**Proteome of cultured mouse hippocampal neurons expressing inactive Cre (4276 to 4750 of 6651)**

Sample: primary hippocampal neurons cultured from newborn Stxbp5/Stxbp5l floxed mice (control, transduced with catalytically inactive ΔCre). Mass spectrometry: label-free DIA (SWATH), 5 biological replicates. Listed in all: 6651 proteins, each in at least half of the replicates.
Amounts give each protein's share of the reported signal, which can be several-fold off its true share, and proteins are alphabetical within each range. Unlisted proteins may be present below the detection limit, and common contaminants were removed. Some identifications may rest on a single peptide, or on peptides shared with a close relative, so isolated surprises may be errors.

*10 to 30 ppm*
2310061I04Rik [B8JJ69]; Aass [Q99K67]; Abcd1 [P48410]; Abl1/Abl2 [P00520]; Abl2 [Q4JIM5]; Ablim3 [Q69ZX8]; Acad10 [Q8K370]; Acap3 [Q6NXL5]; Adar [Q99MU3]; Afg2a [Q3UMC0]; Aftph [Q80WT5]; Agrn [A2ASQ1]; Ahi1 [Q8K3E5]; Akap1 [O08715]; Akap10 [O88845]; Alg9 [Q8VDI9]; Amer2 [Q8CCJ4]; Amn1 [B8JKV0].
Anapc7 [Q9WVM3]; Aqr [Q8CFQ3]; Arhgap18 [Q8K0Q5]; Arhgef1 [Q61210]; Arhgef10 [Q8C033]; Arhgef17 [Q80U35]; Arhgef18 [Q6P9R4]; Arid1a [A2BH40]; Arih2 [Q9Z1K6]; Armc9 [Q9D2I5]; Atg13 [Q91YI1]; Atg2b [Q80XK6]; Atl3 [Q91YH5]; Atp11a [P98197]; Atp6v1b1 [Q91YH6]; Atrn [Q9WU60]; AW551984 [Q8BGF0]; B4galt4 [Q9JJ04].
B4gat1 [Q8BWP8]; Bag1 [Q60739]; Bbs1 [Q3V3N7]; Becn1 [O88597]; Bid [P70444]; Birc6 [O88738]; Bltp2 [Q5SYL3]; Brd3/Brdt/Brd4 [Q8K2F0]; Bscl2 [Q9Z2E9]; Btbd8 [D3YUB6]; Btrc/Fbxw11 [Q3ULA2]; C2cd5 [Q7TPS5]; C9orf72 [Q6DFW0]; Cachd1 [Q6PDJ1]; Carnmt1 [Q80UY1]; Casp7 [P97864]; Cbarp [Q66L44]; Ccdc43 [Q9CR29].
Ccdc51 [Q3URS9]; Ccdc9 [Q8VC31]; Ccm2 [Q8K2Y9]; Ccnk [O88874]; Ccnyl1 [D3YUJ3]; Cd2ap [Q9JLQ0]; Cd99l2 [Q8BIF0]; Cdk17 [Q8K0D0]; Cdk4 [P30285]; Cdkl5 [Q3UTQ8]; Cers6 [Q8C172]; Champ1 [Q8K327]; Chmp6 [P0C0A3]; Chn1 [Q91V57]; Chuk [Q60680]; Clcc1 [Q99LI2]; Clip4 [Q8CI96]; Clptm1l [Q8BXA5].
Clstn2 [Q9ER65]; Cnnm3 [Q32NY4]; Cnpy4 [Q8BQ47]; Cobll1 [Q3UMF0]; Coil [Q5SU73]; Commd5 [Q8R395]; Coq7 [P97478]; Coq8b [Q566J8]; Cpeb4/Cpeb3/Cpeb2 [Q7TN98]; Cpne5 [Q8JZW4]; Cpne9/Cpne5/Cpne8 [Q1RLL3]; Creb1 [Q01147]; Crtap [Q9CYD3]; Cryab [P23927]; Csnk1e [Q9JMK2]; Ctsc [P97821]; Cyhr1 [Q9QXA1]; Cyld [Q80TQ2].
Cyth1 [Q9QX11]; Dab1 [P97318]; Dcaf8 [Q8N7N5]; Dcn [P28654]; Dennd5a [Q6PAL8]; Dgkd [E9PUQ8]; Dgkh [A0A2I3BQ48]; Dhx32 [Q8BZS9]; Dhx57 [Q6P5D3]; Dnajb12 [Q9QYI4]; Dnajc16 [Q80TN4]; Dnajc9 [Q91WN1]; Dpy19l1 [A6X919]; Dpy30 [Q99LT0]; Dvl1/Dvl2/Dvl3 [P51141]; Dvl2 [Q60838]; Dvl3 [Q61062]; Dzip3 [Q7TPV2].
Ebag9 [Q9D0V7]; Echdc2 [Q3TLP5]; Edem3 [Q2HXL6]; Efnb1 [P52795]; Efnb2 [P52800]; Elmod2 [Q8BGF6]; Emilin1 [Q99K41]; Eml6 [Q5SQM0]; Eny2 [Q9JIX0]; Epb41/Epb41l1 [P48193]; Ergic2 [Q9CR89]; Exosc9 [Q9JHI7]; Fam117b [Q3U3E2]; Fam120b [Q6RI63]; Fam234a [Q8C0Z1]; Fas [P25446]; Fbxl20 [Q9CZV8]; Fbxo21 [Q8VDH1].
Fbxo7 [Q3U7U3]; Fcsk [Q7TMC8]; Fdft1 [P53798]; Fez1 [Q8K0X8]; Fgd1 [P52734]; Fgd4 [Q91ZT5]; Fkbp1b [Q9Z2I2]; Frrs1l [B1AXV0]; Fryl [F8VQ05]; Fuom [Q8R2K1]; Fxn [O35943]; Gabra1 [P62812]; Gale [Q8R059]; Galnt16 [Q9JJ61]; Gas2l1 [Q8JZP9]; Gatb [Q99JT1]; Gatm [Q9D964]; Gbp1/Gbp2 [Q01514].
Gbp6 [A0A0G2JDV3]; Gcat [O88986]; Gcc1 [Q9D4H2]; Gfm2 [Q8R2Q4]; Gm11214 [V9GX06]; Gnl3l [Q6PGG6]; Golga5 [Q9QYE6]; Golga7 [Q91W53]; Gosr2 [O35166]; Gpkow [Q56A08]; Gpr89 [Q8BS95]; Gprc5b [Q923Z0]; Grb10 [Q60760]; Grk6 [O70293]; Grwd1 [Q810D6]; Gtf3c3 [Q3TMP1]; Gtpbp4 [Q99ME9]; Gucy1a2 [F8VQK3].
H1-3 [P43277]; H2-K1 [P01901]; Hax1 [O35387]; Hccs [P53702]; Hdac2 [P70288]; Hdac5 [Q9Z2V6]; Hdhd3 [Q9CYW4]; Heatr3 [Q8BQM4]; Hgsnat [Q3UDW8]; Hikeshi [Q9DD02]; Hmg20a [Q9DC33]; Hsd11b1 [P50172]; Hycc2 [Q8C729]; Ift122 [Q6NWV3]; Ift140 [E9PY46]; Ift172 [Q6VH22]; Ikbkb [O88351]; Ints1 [Q6P4S8].
Ints11 [Q9CWS4]; Irf2bp1 [Q8R3Y8]; Isyna1 [Q9JHU9]; Itga1 [Q3V3R4]; Itprid2 [Q922B9]; Itsn2 [Q9Z0R6]; Jakmip2 [D3YXK0]; Jam2 [Q9JI59]; Jph4 [Q80WT0]; Jup [Q02257]; Kcmf1 [Q80UY2]; Kcna10/Kcna1/Kcna3/… [B2RQA1]; Kcna4 [Q61423]; Kctd21/Kctd1 [Q3URF8]; Kdm1a [Q6ZQ88]; Kdm4b [Q91VY5]; Kirrel1 [Q80W68]; Kit [P05532].
Klhl9/Klhl13 [Q6ZPT1]; Krr1 [Q8BGA5]; Ksr2 [Q3UVC0]; Lama5 [Q61001]; Larp4 [Q8BWW4]; Larp7 [Q05CL8]; Ldb1 [P70662]; Lemd3 [Q9WU40]; Lgmn [O89017]; Lig3 [P97386]; Lima1 [Q9ERG0]; Limk1 [P53668]; Loxhd1 [C8YR32]; Lpar1 [P61793]; Lpgat1 [Q91YX5]; Lrfn2 [Q80TG9]; Lrp2 [A2ARV4]; Lrrc20 [Q8CI70].
Lsm14b [Q8CGC4]; Lsm2 [O35900]; Ltn1 [Q6A009]; Lyn [P25911]; Man2a2 [Q8BRK9]; Manba [Q8K2I4]; Map2k7 [Q8CE90]; Map4k3 [Q99JP0]; Mapk8ip1 [Q9WVI9]; Mast2/Mast4/Mast1 [Q60592]; Mbd2 [Q9Z2E1]; Mboat2 [Q8R3I2]; Mcm2 [P97310]; Me3 [Q8BMF3]; Med14 [A2ABV5]; Med17 [Q8VCD5]; Mettl13 [Q91YR5]; Mettl26 [Q9DCS2].
Mfn1 [Q811U4]; MGI:3607716 [Q8BN57]; Mical1 [Q8VDP3]; Mme [Q61391]; Mob4 [Q6PEB6]; Mpp3 [O88910]; Mrpl17 [Q9D8P4]; Mrpl2 [Q9D773]; Mrpl20 [Q9CQL4]; Mrpl40 [Q9Z2Q5]; Mrpl50 [Q8VDT9]; Mrpl55 [Q9CZ83]; Mrps15 [Q9DC71]; Mrps18a [Q99N85]; Mrps33 [Q9D2R8]; Mrps35 [Q8BJZ4]; Mrps5 [Q99N87]; Mrps7 [Q80X85].
Mterf2 [Q8BKY8]; Mtfr1l [Q9CWE0]; Mtres1 [Q9CQF4]; Mtss1 [Q8R1S4]; Mvp [Q9EQK5]; Myo1e/Myo1f [E9Q634]; Myo9a [Q8C170]; Myorg [Q69ZQ1]; Naaa [Q9D7V9]; Nat10 [Q8K224]; Ncapg2 [Q6DFV1]; Nek6 [Q9ES70]; Nfyc [P70353]; Nkiras1 [Q8CEC5]; Nkiras2 [Q9CR56]; Nlgn1 [Q99K10]; Nol11 [Q8BJW5]; Nop2 [Q922K7].
Npm3 [Q9CPP0]; Nr2c2 [P49117]; Nubp2 [Q9R061]; Nudt7 [Q99P30]; Nufip2 [Q5F2E7]; Numa1 [E9Q7G0]; Nup153 [E9Q3G8]; Nup62 [Q63850]; Nup88 [Q8CEC0]; Ormdl3/Ormdl2 [Q9CPZ6]; Osmr [O70458]; Otub2 [Q9CQX0]; P4ha2 [Q60716]; Palm3 [A2TJV2]; Palmd [Q9JHU2]; Paqr9 [Q6TCG2]; Pard3 [Q99NH2]; Pcm1 [Q9R0L6].
Pcsk1 [P63239]; Pecr [Q99MZ7]; Pes1 [Q9EQ61]; Phactr1 [Q2M3X8]; Pigt [Q8BXQ2]; Pipox [Q9D826]; Pir [Q9D711]; Pisd [Q8BSF4]; Plekha5 [E9Q6H8]; Plod1 [Q9R0E2]; Plod3 [Q9R0E1]; Plp2 [Q9R1Q7]; Pltp [P55065]; Plxnc1 [Q9QZC2]; Podxl2 [Q8CAE9]; Polr2g [P62488]; Polr2h [Q923G2]; Ppfia4 [B8QI36].
Ppp1r3d [A2AJW4]; Ppp4r3a [Q6P2K6]; Ppp4r4 [Q8C0Y0]; Prkab1 [Q9R078]; Prmt3 [Q922H1]; Prmt7 [Q922X9]; Prodh [Q9WU79]; Prpf4 [Q9DAW6]; Prrc1 [Q3UPH1]; Prrc2b [Q7TPM1]; Psmg3 [Q9CZH3]; Psmg4 [P0C7N9]; Ptdss1 [Q99LH2]; Ptprm/Ptprk [P28828]; Rab13 [Q9DD03]; Rab3ip [Q68EF0]; Ralgps1 [A2AR50]; Ralgps2 [Q9ERD6].
Ranbp10 [Q6VN19]; Rasal2 [E9PW37]; Rbm10 [Q99KG3]; Rdh10 [Q8VCH7]; Reep1 [Q8BGH4]; Rfc5 [Q9D0F6]; Rfk [Q8CFV9]; Rgma [Q6PCX7]; Rigi [Q6Q899]; Rilpl1 [Q9JJC6]; Rint1 [Q8BZ36]; Rlig1 [Q8BHN7]; Rmc1 [Q8VC42]; Rmnd5a [Q80YQ8]; Robo2 [Q7TPD3]; Rpa2 [Q62193]; Rpp25l [Q99JH1]; Rpp30 [O88796].
Rraga [Q80X95]; Rrm1 [P07742]; Rrm2b [Q6PEE3]; Rspry1 [Q8BVR6]; Rtf1 [A2AQ19]; Rtl8b [Q9D1F0]; S100a10 [P08207]; Sap18 [O55128]; Sars2 [Q9JJL8]; Scamp2 [Q9ERN0]; Scamp4 [Q9JKV5]; Scly [Q9JLI6]; Scn2b [Q56A07]; Sco2 [Q8VCL2]; Scrn2 [Q8VCA8]; Sdc2 [P43407]; Sdhc [Q9CZB0]; Sdsl [Q8R238].
Selenof [Q9ERR7]; Sema4b [Q62179]; Sez6 [Q7TSK2]; Sez6l [Q6P1D5]; Sgsh [Q9EQ08]; Sh3bgrl2 [Q8BG73]; Sin3a [Q60520]; Skic3 [F8VPK0]; Slain2 [Q8CI08]; Slc12a7 [Q9WVL3]; Slc25a16 [Q8C0K5]; Slc25a17 [O70579]; Slc25a29 [Q8BL03]; Slc25a44 [Q8BGF9]; Slc29a2 [Q61672]; Slc38a1 [Q8K2P7]; Slc38a7 [Q8BWH0]; Slc39a12 [Q5FWH7].
Slit1 [Q80TR4]; Slitrk5 [Q810B7]; Smc2 [Q8CG48]; Smchd1 [Q6P5D8]; Smndc1 [Q8BGT7]; Smpdl3b [P58242]; Smug1 [Q6P5C5]; Smyd3 [Q9CWR2]; Snx11 [Q91WL6]; Snx14 [Q8BHY8]; Snx32 [Q80ZJ7]; Soat1 [Q61263]; Sphkap [Q6NSW3]; Spp2 [Q8K1I3]; Spry2 [Q9QXV8]; Sptbn4 [E9PX29]; Sqstm1 [Q64337]; Srbd1 [Q497V5].
Srpk1 [O70551]; Srsf4 [Q8VE97]; Ssbp2/Ssbp3 [Q9CYZ8]; Ssh2/Ssh1 [Q5SW75]; St8sia3 [Q64689]; Stk4 [Q9JI11]; Stmn4 [P63042]; Ston2 [Q8BZ60]; Stx18 [Q8VDS8]; Stx5 [Q8K1E0]; Supt6h [Q62383]; Synpo2 [Q91YE8]; Tagap1/Cep43 [P0CAX8]; Tanc1 [Q0VGY8]; Tatdn1 [Q6P8M1]; Tbc1d5 [Q80XQ2]; Tbc1d9/Tbc1d9b [Q3UYK3]; Tbck [Q8BM85].
Tbpl1 [P62340]; Tbxas1 [P36423]; Tcaf1 [Q8BNE1]; Tcaf2 [Q921K8]; Tcf25 [Q8R3L2]; Tcp11l2 [Q8K1H7]; Tecpr2 [Q3UH45]; Tenm1 [Q9WTS4]; Tex10 [Q3URQ0]; Tfcp2 [Q9ERA0]; Tfip11 [Q9ERA6]; Thnsl2 [Q80W22]; Tmcc1 [Q69ZZ6]; Tmed3 [Q78IS1]; Tmem126b [Q9D1R1]; Tmem132e [Q6IEE6]; Tmem176b [Q9R1Q6]; Tmem254 [P0DN89].
Tmem62 [Q8BXJ9]; Tmod1 [P49813]; Tnfaip1/Kctd13/Kctd10 [O70479]; Tnfrsf21 [Q9EPU5]; Tnk2 [O54967]; Tor1aip2 [Q8BYU6]; Tor1b [Q9ER41]; Tor3a [Q9ER38]; Tpcn1 [Q9EQJ0]; Trappc13 [Q3TIR1]; Trappc6b [Q9D289]; Trim56 [Q80VI1]; Trip6 [Q9Z1Y4]; Trmt10c [Q3UFY8]; Tsc1 [Q9EP53]; Tsen34 [Q8BMZ5]; Ttc9b [Q9D6E4]; Ttyh2 [Q3TH73].
Ubash3b [Q8BGG7]; Ubr5 [Q80TP3]; Ubtd2/Ubtd1 [Q6PGH0]; Ubxn7 [Q6P5G6]; Uckl1 [Q91YL3]; Uevld [Q3U1V6]; Unc5a [Q8K1S4]; Uqcrh [P99028]; Usp31 [E9Q6Y8]; Usp32 [F8VPZ3]; Usp35 [M0QWN7]; Vars2 [Q3U2A8]; Vash1 [Q8C1W1]; Vezt [Q3ZK22]; Vti1a [O89116]; Washc2 [Q6PGL7]; Wdfy1 [E9Q4P1]; Wdr41 [Q3UDP0].
Wdr43 [Q6ZQL4]; Xpnpep3 [B7ZMP1]; Xrn1 [P97789]; Ybx3 [Q9JKB3]; Ythdc1 [E9Q5K9]; Zhx3 [Q8C0Q2]; Zng1 [Q8VEH6].